**Cyp309a1 Probable cytochrome P450 309a1 in Drosophila melanogaster**

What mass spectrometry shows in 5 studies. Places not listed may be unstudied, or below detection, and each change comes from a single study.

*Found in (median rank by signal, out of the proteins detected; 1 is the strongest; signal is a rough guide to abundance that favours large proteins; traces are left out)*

prepupa — #1500 of 6900 (1 study)
midgut — #940 of 2400 (1 study)
flight muscle — #1400 of 2200 (1 study)
larva — #2400 of 5100 (2 studies, 1500 to 3200)

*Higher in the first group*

heterozygous dilp1 mutation vs mtDNA mutator alone [whole third instar Drosophila melanogaster larvae]: 2.7-fold (n=4)
heterozygous tim14 mutation vs mtDNA mutator alone [whole third instar Drosophila melanogaster larvae]: 2.5-fold (n=4)
Lsp2 knockdown vs control [Drosophila melanogaster prepupae]: 2.3-fold (n=6)

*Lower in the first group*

0 h RPF vs -4 h RPF [midguts of w1118 Drosophila melanogaster animals]: 2.5-fold (n=4)

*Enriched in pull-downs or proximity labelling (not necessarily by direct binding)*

cytosolic V5-TurboID vs lacZ without TurboID [NeutrAvidin pull-downs of biotinylated proteins from fat body of Drosophila melanogaster larvae 6 h after wing imaginal disc ablation]: quantified only in cytosolic V5-TurboID (n=3)